**DNA (cytosine-5)-methyltransferase 3B (DNMT3B), Homo sapiens**

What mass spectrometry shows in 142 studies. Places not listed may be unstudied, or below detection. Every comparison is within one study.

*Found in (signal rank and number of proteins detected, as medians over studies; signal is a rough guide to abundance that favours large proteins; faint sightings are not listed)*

- iPS cells: #100 of 3400 (5 studies, 60 to 1900)
- embryonic stem cells: #220 of 7100 (6 studies, 59 to 750)
- pluripotent stem cells: #220 of 5600 (1 study)
- induced pluripotent stem cells: #260 of 7000 (20 studies, middle half 150 to 440)
- stem cell-derived cerebral organoids: #360 of 5600 (1 study)
- 2102Ep cells: #300 of 3200 (1 study)
- ChiPS4 cells: #340 of 3900 (1 study)
- iPSC-derived cardiomyocyte differentiation culture: #360 of 4400 (1 study)
- trophectoderm-like cells: #560 of 8600 (1 study)
- cerebral organoids: #440 of 4700 (3 studies, 400 to 1700)
- NT2-D1 cells: #630 of 4800 (1 study)
- naive pluripotent stem cells: #600 of 4300 (1 study)
- ACH-3P cells: #480 of 2600 (1 study)
- H9 embryonic stem cells: #650 of 4600 (1 study)
- iPSC-derived cardiac cells: #830 of 6800 (1 study)
- embryoid bodies: #1200 of 7200 (1 study)
- blastocyst: #1400 of 5800 (1 study)
- foreskin fibroblasts: #1800 of 9000 (1 study)
- NT2 cells: #1500 of 6100 (2 studies, 290 to 2700)
- T-ALL cells: #1900 of 7500 (1 study)
- HEK293T cells (Homo sapiens with Severe acute respiratory syndrome coronavirus 2): #1800 of 5200 (1 study)
- LOUCY cells: #1600 of 3600 (1 study)
- iPSC-derived midbrain progenitor cells: #2200 of 6700 (1 study)
- iPSC-derived neurons: #2300 of 6900 (3 studies, 210 to 3700)
- BeWo b30 cells: #1900 of 4000 (1 study)
- colon cancer cells: #2400 of 6100 (1 study)
- hESC-derived organoids: #2700 of 7200 (1 study)
- MAST109 cells: #3100 of 8700 (1 study)
- brainstem organoids: #1800 of 3000 (1 study)
- iPSC-derived neuronal cells: #3000 of 7600 (1 study)
- iPSC-derived neural cells: #3400 of 8300 (1 study)
- neural progenitor cells: #3500 of 7500 (2 studies, 3100 to 3900)
- KBM-7 cells: #3600 of 7500 (1 study)
- Mast97 cells: #3900 of 8700 (1 study)
- HUVEC: #3300 of 6000 (1 study)
- BE(2)-C cells: #3800 of 7400 (1 study)
- HEK293T cells: #3900 of 7700 (6 studies, 1700 to 6500)
- Ramos cells: #3600 of 6600 (3 studies, 2900 to 4200)
- induced neurons: #4300 of 8700 (2 studies, 3800 to 4800)
- Flp-In T-REx 293 cells: #4200 of 8300 (1 study)
- HEL cells: #3400 of 5500 (1 study)
- RCC4 cells: #3800 of 6300 (1 study)
- KCNR cells: #4500 of 8700 (1 study)
- mobilized peripheral blood CD34+ cells: #4500 of 8300 (1 study)
- D283 Med cells: #4900 of 9600 (1 study)
- HepG2 cells: #4300 of 7200 (3 studies, 3300 to 5000)
- NALM-6 cells: #4600 of 8100 (1 study)
- K562 cells: #4300 of 7100 (8 studies, middle half 3900 to 4600)
- Caco-2 cells (Homo sapiens with Severe acute respiratory syndrome coronavirus 2): #4500 of 7400 (1 study)
- HEK293 cells: #4800 of 8400 (8 studies, middle half 4100 to 5600)
- Huh7 cells (Homo sapiens with Severe acute respiratory syndrome coronavirus 2): #4000 of 5900 (2 studies, 2700 to 5300)
- Caco-2 cells: #4500 of 7400 (1 study)
- iPSC-derived endothelial cells: #4500 of 6700 (1 study)
- SEM cells: #4900 of 8100 (1 study)
- neural stem cells: #5000 of 8400 (2 studies, 3600 to 6500)
- HAP1 cells: #4800 of 7100 (1 study)
- MCF-7 cells: #5100 of 7800 (3 studies, 4400 to 6100)
- CD4+ T cells: #5300 of 7700 (1 study)
- Merkel cell carcinoma xenograft tumor (Homo sapiens with Mus musculus): #6300 of 11000 (1 study)
- Huh7 cells: #6400 of 9800 (3 studies, 5200 to 6400)
- HCT116 cells: #6500 of 9900 (2 studies, 6200 to 6900)
- SK-MEL-28 cells: #7200 of 11000 (1 study)
- LS180 cells: #7300 of 11000 (1 study)
- MDA-MB-468 cells: #7500 of 11000 (1 study)

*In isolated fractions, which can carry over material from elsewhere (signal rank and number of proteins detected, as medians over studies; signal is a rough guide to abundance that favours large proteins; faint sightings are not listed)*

- naive pluripotent stem cells, chromatin: #230 of 5600 (1 study)
- NCCIT cells, membranes: #310 of 3400 (1 study)
- iPSC-derived cortical neurons, insoluble fraction: #840 of 3200 (1 study)

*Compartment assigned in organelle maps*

- nucleus: NCI-H2009 cells, NCI-H727 cells, HEK293 cells
- nucleus, including nucleolus: HCC827 cells, U251 cells

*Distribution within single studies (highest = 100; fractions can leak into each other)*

- liver cancer cell lines 100, ovary cancer cell lines 58, soft tissue cancer cell lines 56, thyroid cancer cells 53, down to large intestine cancer cell lines 19
- LCC2 cells 100, HCC1187 cells 71, MCF7 cells 67, HCC1937 cells 61, down to BT-549 cells 31
- MCF7 cells 100, CAL-51 cells 98, HCC1143 cells 74, MDA-MB-157 cells 57, down to T47D cells 33
- HCC2157 cells 100, HCC1599 cells 98, MDA-MB-453 cells 82, HCC1937 cells 64, down to MDA-MB-231 cells 44
- induced pluripotent stem cells 100, neural progenitor cells 1
- induced pluripotent stem cells 100, embryoid bodies 18, foreskin fibroblasts 6
- induced pluripotent stem cells 100, HT-29 cells 5, RKO cells 4
- embryonic stem cells 100, embryoid bodies 32, foreskin fibroblasts 23
- embryonic stem cells 100, embryoid bodies 26, foreskin fibroblasts 20
- RPMI-8402 cells 100, MOLT-17 cells 45, CCRF-CEM cells 42, PEER cells 40, down to COG-LL-394h cells 7
- embryonic stem cells 100, 2102Ep cells 94
- PANC-1 cells 100, SW1990 cells 3
- fractions of neural stem cells: nucleus 100, whole 7, cytosol 2
- MOLM-16 cells 100, K562 cells 72, NOMO-1 cells 16

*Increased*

- cPDS vs untreated [human HEK293T cells]: 2x (n=5)
- iPSC 201B7 vs parental dermal fibroblasts [human induced pluripotent stem cells 201B7 vs human dermal fibroblasts HDF1388 in culture]: quantified only in iPSC (n=3)
- squamous cell carcinoma vs adenocarcinoma [early-stage non-small cell lung cancer tumours]: 1.4x (n=32)
- large cell neuroendocrine carcinoma vs adenocarcinoma [early-stage non-small cell lung cancer tumours]: 2.7x (n=10)
- long-term estrogen deprivation vs parental regular medium [human MCF7 breast cancer cells]: 1.6x (n=3)
- 5 uM brequinar (24 h) vs DMSO [human PaTu-8902 pancreatic cancer cells]: 1.4x (n=3)

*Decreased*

- day 25 vs day 0 of differentiation [human cerebral organoids derived from stem cells]: 3.1x (n=4)
- day 43 vs day 0 of differentiation [human cerebral organoids derived from stem cells]: 4.2x (n=4)
- day 70 vs day 0 of differentiation [human cerebral organoids derived from stem cells]: 4.3x (n=4)
- day 120 vs day 0 of differentiation [human cerebral organoids derived from stem cells]: 4.2x (n=4)
- cortical organoids (IDMA medium) vs undifferentiated iPSCs [10-week cortical organoids differentiated from human induced pluripotent stem cells vs human induced pluripotent stem cells (UCLiOO017-A-1 line)]: quantified only in iPSC (n=3)
- covalent PIN1 inhibitor CL41 vs DMSO [cultured human cells]: 1.3x (n=2)
- covalent PIN1 inhibitor CL71 vs DMSO [cultured human cells]: 1.4x (n=2)
- Torin vs DMSO [cultured human cells (FamC set)]: 1.4x (n=4)
- Torin plus ATR inhibitor vs Torin alone [cultured human cells (FamB set)]: 1.4x (n=4)
- embryoid bodies vs iPSCs [embryoid bodies differentiated from human hi12 iPSCs vs human hi12 induced pluripotent stem cells]: 5.6x (n=3)
- embryoid body differentiation vs undifferentiated stem cells [embryoid bodies differentiated from human H9 embryonic stem cells vs human H9 embryonic stem cells]: 3.2x (n=3)
- embryoid body differentiation vs undifferentiated stem cells [embryoid bodies differentiated from human HS980 embryonic stem cells vs human HS980 embryonic stem cells]: 3.8x (n=3)
- CB039 (24 h) vs DMSO [human HCT-116 colon cancer cells]: 1.8x (n=4)
- chronic heat stress 39 °C for 1 day vs 37 °C, Hsp90α knockout [human HEK293T cells]: 1.6x (n=3)
- chronic heat stress 39 °C for 4 days vs 37 °C, Hsp90α knockout [human HEK293T cells]: 1.8x (n=3)
- 14 days on 2D polystyrene vs day 0 [CD34-positive hematopoietic stem cells from mobilized peripheral blood of healthy donors, expanded in vitro]: 2.7x (n=4)
- 14 days on 3D PDMS scaffolds vs day 0 [CD34-positive hematopoietic stem cells from mobilized peripheral blood of healthy donors, expanded in vitro]: 2.9x (n=4)
- induced hepatocytes vs iPSCs, both control [induced hepatocytes differentiated from human iPSCs in culture vs human induced pluripotent stem cells]: quantified only in iPSC control (n=5)
- Ngn2-induced neurons (18 days) vs hiPSCs [human hiPSC-derived Ngn2-induced neurons vs human hiPSCs]: 23x (n=2)
- differentiation time point 10 vs time point 1 [human iPSC-derived NGN2-induced glutamatergic neurons]: 7x (n=2)
- day 1 vs day 0 of neuronal differentiation [H9 human embryonic stem cells differentiating into induced neurons by NGN2 induction]: 6x (n=2)
- day 2 vs day 0 of neuronal differentiation [H9 human embryonic stem cells differentiating into induced neurons by NGN2 induction]: 19x (n=2)
- day 4 vs day 0 of neuronal differentiation [H9 human embryonic stem cells differentiating into induced neurons by NGN2 induction]: 49x (n=2)
- day 6 vs day 0 of neuronal differentiation [H9 human embryonic stem cells differentiating into induced neurons by NGN2 induction]: 60x (n=2); this study has 3 more such comparisons
- 9 days of differentiation vs undifferentiated iPSCs [human iPSC-derived NGN2-induced glial-free excitatory neurons (igNeurons) differentiated from iPSCs]: 29x (n=3)
- day 7 of neuronal induction vs undifferentiated iPSCs [human iPSC-derived cells carrying doxycycline-inducible NGN2, cultured feeder-free]: 61x (n=3)
- day 14 of neuronal induction vs undifferentiated iPSCs [human iPSC-derived cells carrying doxycycline-inducible NGN2, cultured feeder-free]: 34x (n=3)
- day 60 vs day 5 of maturation, cTnC D65A mutant [human iPSC-derived cardiomyocytes]: 2.2x (n=3)
- iPSC-derived endothelial cells (day 21) vs undifferentiated iPSCs [human iPSC-derived endothelial cells vs human induced pluripotent stem cells]: 150x (n=3)
- day 17 of differentiation vs day 0 [human induced pluripotent stem cells differentiated into keratinocytes in culture]: 34x (n=5)
- passage 0 vs day 17 of differentiation [human induced pluripotent stem cells differentiated into keratinocytes in culture]: 1.7x (n=5)
- day 3 of neuronal differentiation vs undifferentiated iPSCs [human KOLF2.1J iPSCs differentiated into neurons in culture]: 7.8x (n=5)
- day 7 of neuronal differentiation vs undifferentiated iPSCs [human KOLF2.1J iPSCs differentiated into neurons in culture]: 21x (n=5)
- day 10 of neuronal differentiation vs undifferentiated iPSCs [human KOLF2.1J iPSCs differentiated into neurons in culture]: 25x (n=5)
- day 14 of neuronal differentiation vs undifferentiated iPSCs [human KOLF2.1J iPSCs differentiated into neurons in culture]: 25x (n=5); this study has 2 more such comparisons
- day 1 vs day 0 of doxycycline-induced NGN3 differentiation [human NGN3-inducible iPSC-derived neurons (NGN3m line) differentiated in culture]: 4.6x (n=3)
- day 3 vs day 0 of doxycycline-induced NGN3 differentiation [human NGN3-inducible iPSC-derived neurons (NGN3m line) differentiated in culture]: 15x (n=3)
- day 5 vs day 0 of doxycycline-induced NGN3 differentiation [human NGN3-inducible iPSC-derived neurons (NGN3m line) differentiated in culture]: 14x (n=3)
- day 4 of differentiation vs day 0 iPSCs [human Ff-I01 iPSCs differentiated into hepatocyte-like cells in 2D culture]: 1.9x (n=2)
- day 7 of differentiation vs day 0 iPSCs [human Ff-I01 iPSCs differentiated into hepatocyte-like cells in 2D culture]: 2.2x (n=3)
- day 9 of differentiation vs day 0 iPSCs [human Ff-I01 iPSCs differentiated into hepatocyte-like cells in 2D culture]: 2.7x (n=3)
- day 11 of differentiation vs day 0 iPSCs [human Ff-I01 iPSCs differentiated into hepatocyte-like cells in 2D culture]: 3.4x (n=3); this study has 3 more such comparisons
- erdafitinib-resistant vs parental [human JMSU1 bladder cancer cells]: 2.7x (n=3)
- heat shock (0 h recovery) vs mock shock [NP-40-soluble proteins of human K562 cells]: 6x (n=3)
- heat shock (1 h recovery) vs mock shock [NP-40-soluble proteins of human K562 cells]: 2.7x (n=3)
- heat shock (2 h recovery) vs mock shock [NP-40-soluble proteins of human K562 cells]: 2.1x (n=3)
- STARD7 shRNA knockdown vs control shRNA [human MCF7 breast cancer cells]: quantified only in control (n=3)
- differentiation time point 10 vs time point 1 [human iPSC-derived patterned motor neurons]: 8.6x (n=2)
- neural progenitor cells vs pluripotent stem cells [neural progenitor cells differentiated from human induced pluripotent stem cells vs human induced pluripotent stem cells]: 210x (n=6)
- day 21 neural stem cells vs day 0 iPSCs [3D neural stem cell spheroids derived from human SBAD2 iPSCs by neural induction vs human SBAD2 induced pluripotent stem cells]: 57x (n=5)
- day 120 vs day 40 in hSYN1::dTomato+ neurons [hSYN1::dTomato-positive cells FACS-sorted from telencephalic organoids grown from human H9 dual reporter stem cells]: 2.9x (n=3)
- wheldone (1 µM, 24 h) vs DMSO [human OV231 ovarian cancer cells]: 1.8x (n=3)
- day 59 duct-like organoids vs day 13 pancreatic progenitors [pancreatic cells differentiated in vitro from human embryonic stem cell line HUES8]: 1.6x (n=3)
- BCH-HSP-C01 vs DMSO vehicle, in AP4B1 knockout cells [retinoic acid-differentiated human SH-SY5Y neuroblastoma cells]: quantified only in KO DMSO (n=6)
- differentiation for 10 days vs undifferentiated, wild type [human SH-SY5Y neuroblastoma cells]: quantified only in WT undifferentiated (n=3)
- 1 day vs 0 min of differentiation [human pluripotent stem cells differentiating into cerebral organoids]: 1.6x (n=4)
- 4 days vs 0 min of differentiation [human pluripotent stem cells differentiating into cerebral organoids]: 3.2x (n=4)
- 8 days vs 0 min of differentiation [human pluripotent stem cells differentiating into cerebral organoids]: 3.7x (n=4)
- 2% DMSO vs N2B27 medium without DMSO [human naive pluripotent stem cells differentiated in 2D culture toward trophectoderm]: 3.8x
- temozolomide for 6 days vs untreated [human U251 glioblastoma cells under continuous temozolomide treatment]: quantified only in Day 0 (n=5)

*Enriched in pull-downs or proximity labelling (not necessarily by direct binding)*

- EYA4-APEX vs cytosolic APEX [APEX proximity-labelling streptavidin pull-downs from human HEK293 cells expressing mu-opioid receptor]: 23x (n=3)
- anti-GATA4 pull-down from wild-type vs GATA4-knockout cells [anti-GATA4 pull-downs from nuclear extracts of human iPSC-derived cardiac progenitors]: quantified only in wild type (n=3)
- H3K9me3-targeted ProtA-Turbo vs IgG-targeted control [streptavidin pull-downs after antibody-targeted ProtA-Turbo biotinylation in human U937 cells]: quantified only in H3K9me3 targeted (n=3)

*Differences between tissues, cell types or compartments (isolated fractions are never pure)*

- embryonal carcinoma cells vs foreskin fibroblasts [Homo sapiens]: quantified only in EC cells (n=3)
- embryonic stem cells vs foreskin fibroblasts [Homo sapiens]: quantified only in hESCs (n=3)
- fibroblasts vs embryonic stem cells [Homo sapiens]: 9.4x lower (n=3)
- fibroblasts vs iPSCs [Homo sapiens]: 16x lower (n=3)
- foreskin fibroblasts vs H9 embryonic stem cells [Homo sapiens]: 4.3x lower (n=3)
- foreskin fibroblasts vs HS980 embryonic stem cells [Homo sapiens]: 4.9x lower (n=3)
- nuclear fraction vs cytoplasmic fraction [Homo sapiens HEK293F cells]: quantified only in nucleus input (n=4)
- HT-29 cells vs iPSCs [Homo sapiens]: 19x lower (n=3)
- HUVECs vs iPSCs [Homo sapiens]: 43x lower (n=3)
- hiPS cells vs HEK293 cells, both carrying inducible KRAB-dCas9 [Homo sapiens]: 60x higher (n=3)
- nucleus vs whole cell input [human neural stem cells]: 11x higher (n=4)
- nucleus vs cytosol [human neural stem cells]: 38x higher (n=4)
- RKO cells vs iPSCs [Homo sapiens]: 27x lower (n=3)

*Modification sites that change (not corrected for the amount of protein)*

- S100 phosphorylation (Q9UBC3): MRTX1257 (72 h) vs DMSO [human NCI-H358 lung cancer cells]: 1.5x lower (n=4)
- S100 phosphorylation (Q9UBC3): DYRK1B-SFB overexpression (doxycycline, 36 h) vs DYRK1B control line [human RPE1 epithelial cells]: 1.5x lower (n=2)
- S100 phosphorylation (Q9UBC3): 1 day vs 0 min of differentiation [human pluripotent stem cells differentiating into cerebral organoids]: 1.7x lower (n=4)
- S100 phosphorylation (Q9UBC3): 4 days vs 0 min of differentiation [human pluripotent stem cells differentiating into cerebral organoids]: 5.3x lower (n=4)
- S100 phosphorylation (Q9UBC3): 8 days vs 0 min of differentiation [human pluripotent stem cells differentiating into cerebral organoids]: 6.9x lower (n=4)
- S110 phosphorylation (Q9UBC3): 1 day vs 0 min of differentiation [human pluripotent stem cells differentiating into cerebral organoids]: 1.7x lower (n=4)
- S110 phosphorylation (Q9UBC3): 4 days vs 0 min of differentiation [human pluripotent stem cells differentiating into cerebral organoids]: 4.3x lower (n=4)
- S110 phosphorylation (Q9UBC3): 8 days vs 0 min of differentiation [human pluripotent stem cells differentiating into cerebral organoids]: 5.9x lower (n=4)
- S113 phosphorylation (Q9UBC3): 1 day vs 0 min of differentiation [human pluripotent stem cells differentiating into cerebral organoids]: 2x lower (n=4)
- S113 phosphorylation (Q9UBC3): 4 days vs 0 min of differentiation [human pluripotent stem cells differentiating into cerebral organoids]: 8x lower (n=4)
- S113 phosphorylation (Q9UBC3): 8 days vs 0 min of differentiation [human pluripotent stem cells differentiating into cerebral organoids]: 12x lower (n=4)
- S136 phosphorylation (Q9UBC3): 10% serum (10 min) vs untreated [human HepG2 cells]: 4.4x higher (n=4)
- S136 phosphorylation (Q9UBC3): 10% serum (10 min) vs untreated [human MIA PaCa-2 cells]: 6.4x lower (n=4)
- S136 phosphorylation (Q9UBC3): copanlisib (24 h) vs vehicle control (24 h) [human pancreatic ductal adenocarcinoma cells]: 1.7x lower (n=3)
- S136 phosphorylation (Q9UBC3): copanlisib plus subasumstat (24 h) vs vehicle control (24 h) [human pancreatic ductal adenocarcinoma cells]: 1.5x lower (n=3)
- S136 phosphorylation (Q9UBC3): 1 day vs 0 min of differentiation [human pluripotent stem cells differentiating into cerebral organoids]: 1.3x lower (n=4)
- S136 phosphorylation (Q9UBC3): 4 days vs 0 min of differentiation [human pluripotent stem cells differentiating into cerebral organoids]: 2.1x lower (n=4)
- S136 phosphorylation (Q9UBC3): 8 days vs 0 min of differentiation [human pluripotent stem cells differentiating into cerebral organoids]: 2.2x lower (n=4)
- S202 phosphorylation (Q9UBC3): 1 day vs 0 min of differentiation [human pluripotent stem cells differentiating into cerebral organoids]: 1.5x lower (n=4)
- S202 phosphorylation (Q9UBC3): 4 days vs 0 min of differentiation [human pluripotent stem cells differentiating into cerebral organoids]: 3.4x lower (n=4)
- S202 phosphorylation (Q9UBC3): 8 days vs 0 min of differentiation [human pluripotent stem cells differentiating into cerebral organoids]: 3.7x lower (n=4)
- S320 phosphorylation (Q9UBC3): 1 day vs 0 min of differentiation [human pluripotent stem cells differentiating into cerebral organoids]: 1.6x lower (n=4)
- S320 phosphorylation (Q9UBC3): 4 days vs 0 min of differentiation [human pluripotent stem cells differentiating into cerebral organoids]: 2.9x lower (n=4)
- S320 phosphorylation (Q9UBC3): 8 days vs 0 min of differentiation [human pluripotent stem cells differentiating into cerebral organoids]: 3.3x lower (n=4)
- S82 phosphorylation (Q9UBC3): 1 day vs 0 min of differentiation [human pluripotent stem cells differentiating into cerebral organoids]: 1.3x lower (n=4)
- S82 phosphorylation (Q9UBC3): 4 days vs 0 min of differentiation [human pluripotent stem cells differentiating into cerebral organoids]: 1.8x lower (n=4)
- S82 phosphorylation (Q9UBC3): 8 days vs 0 min of differentiation [human pluripotent stem cells differentiating into cerebral organoids]: 2x lower (n=4)
- S98 phosphorylation (Q9UBC3): 4 days vs 0 min of differentiation [human pluripotent stem cells differentiating into cerebral organoids]: 4.2x lower (n=4)
- S98 phosphorylation (Q9UBC3): 8 days vs 0 min of differentiation [human pluripotent stem cells differentiating into cerebral organoids]: 5.6x lower (n=4)
- T383 phosphorylation (Q9UBC3): 10% serum (10 min) vs untreated [human BT-474 cells]: 2.1x higher (n=4)
- T383 phosphorylation (Q9UBC3): 8 days vs 0 min of differentiation [human pluripotent stem cells differentiating into cerebral organoids]: 1.8x lower (n=4)
- T43 phosphorylation (Q9UBC3): 4 days vs 0 min of differentiation [human pluripotent stem cells differentiating into cerebral organoids]: 1.3x lower (n=4)
- T43 phosphorylation (Q9UBC3): 8 days vs 0 min of differentiation [human pluripotent stem cells differentiating into cerebral organoids]: 1.4x lower (n=4)
- T96 phosphorylation (Q9UBC3): 1 day vs 0 min of differentiation [human pluripotent stem cells differentiating into cerebral organoids]: 1.6x lower (n=4)
- T96 phosphorylation (Q9UBC3): 4 days vs 0 min of differentiation [human pluripotent stem cells differentiating into cerebral organoids]: 3.1x lower (n=4)
- T96 phosphorylation (Q9UBC3): 8 days vs 0 min of differentiation [human pluripotent stem cells differentiating into cerebral organoids]: 3.4x lower (n=4)